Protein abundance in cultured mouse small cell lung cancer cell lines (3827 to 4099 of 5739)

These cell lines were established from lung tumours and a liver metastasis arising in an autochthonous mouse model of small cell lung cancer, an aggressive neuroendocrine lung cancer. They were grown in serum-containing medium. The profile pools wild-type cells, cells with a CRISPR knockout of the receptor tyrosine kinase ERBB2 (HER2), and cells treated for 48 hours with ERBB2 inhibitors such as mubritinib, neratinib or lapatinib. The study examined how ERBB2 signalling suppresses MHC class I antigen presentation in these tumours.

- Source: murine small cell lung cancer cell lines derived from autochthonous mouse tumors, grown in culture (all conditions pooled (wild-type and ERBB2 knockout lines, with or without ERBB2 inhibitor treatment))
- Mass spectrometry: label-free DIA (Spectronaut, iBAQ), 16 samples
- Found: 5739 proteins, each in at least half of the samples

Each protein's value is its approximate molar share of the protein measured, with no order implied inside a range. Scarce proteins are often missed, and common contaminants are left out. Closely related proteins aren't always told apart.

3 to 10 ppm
Abcc1; Aftph; Akap8l; Aldh1a1; Aldh4a1; Aldob; Ankrd13a; Ankrd52; Ano10; Arfgef1; Arhgef10l; Arid2; Arrdc1.
Ascc2; Atg7; Atxn7l3b; B3gat3; Baz2a; Bclaf3; Bmp2k; Brap; Brd3; C3; Cactin; Camk2g; Cc2d1b.
Ccdc93; Ccnb2; Ccnh; Ccnl1; Cdc42bpg; Cdh6; Cdk7; Cdkn2c; Cdr2l; Cds2; Cebpb; Cep162; Cep76.
Chd1; Chkb; Chm; Clcc1; Clptm1l; Cnot7; Coro7; Cox16; Crb3; Creld1; Cryab; Ctu1; Cyld.
Daam1; Dgcr8; Diablo; Diaph2; Dido1; Dnaaf5; Dnajb6; Dtnbp1; E2f4; Ears2; Eci2; Efnb2; Ehmt1.
Ehmt2; Eif4g3; Elmo3; Elp5; Elp6; Emc4; Ep300; Epha4; Epn2; Eps8l1; Erbin; Extl2; Fam3a.
Fastkd5; Fbln1; Fbxo22; Fbxo3; Fhod1; Foxk2; FRRS1; Fto; Fyttd1; Gabpb2; Galns; Gnao1; Gng10.
Gnl3l; Golga7; Gpc1; Gpd1; Gphn; Gprc5c; Gtf3c2; Gxylt1; H2-K1; Hbs1l; Heatr5a; Hmgcl; Hmgcr.
Hmmr; Hspbap1; Htra1; Ifitm3; Ift25; Ikbkb; Ilvbl; Ing5; Inppl1; Ints1; Ints4; Ints9; Irf2bp1.
Itfg1; Jagn1; Kctd10; Kctd5; Kdm3b; Khdc4; Kiaa0319l; Kif2c; Kifbp; Klc2; Kpna6; Lrch3; Lrrc8a.
Lrrk1; Maff; Mafk; Map3k2; Mapkap1; Mapkapk3; Med17; Med29; Med4; Mfn1; Micall1; Micu1; Mif4gd.
Mplkip; Mrgbp; Mrpl32; Mrps15; Msi1; Msrb3; Mtmr10; Nabp1; Nadk2; Nat2; Ncor2; Ndc80; Ndor1.
Ndufaf4; Necap1; Nedd1; Nemf; Nfyb; Nol9; Nrf1; Nsd2; Nudt1; Nxn; Ocln; Odr4; Osbpl6.
Oxa1l; Oxr1; Pabir1; Parp3; Pdia5; Pdzd8; Pecr; Pepd; Pex5; Phf14; Phf23; Pip4k2a; Plbd2.
Plcg1; Pogz; Pold1; Pole4; Pou2f1; Ppcs; Ppip5k2; Ppox; Pptc7; Prepl; Prkag2; Prkd2; Psmb10.
Ptcd2; Qrich1; Rab27b; Rabep1; Rabgef1; Rangrf; Rassf1; Rbm45; Rbmx; Rcc1l; Rdh14; Rhot2; Rif1.
Rigi; Riok3; Rmdn3; Rmnd5a; Rnd3; Rnf185; Rpe; Rps6ka1; Rrp1b; Rsbn1; Saal1; Samd4a; Sdad1.
Sdhaf2; Sec14l2; Serhl; Sh3bp2; Sh3bp4; Shcbp1; Sigirr; Skt; Slbp; Slc12a7; Sowahc; Sp1; Spdl1.
Spg21; Spp1; Srbd1; Srxn1; Ston1; Stxbp6; Sult2b1; Syne2; Tab1; Taf6; Taok1; Tax1bp1; Tbce.
Tceal9; Tecpr1; Thg1l; Tmem70; Toe1; Trappc11; Trim44; Trim65; Tubgcp3; Tubgcp4; Twsg1; Txnrd2; Ube2q1.
Ube4b; Ubr5; Upf2; Uri1; Usp8; Uxt; Vars2; Vma22; Wdtc1; Xpnpep3; Zfp36l2; Znf280c; Znf598.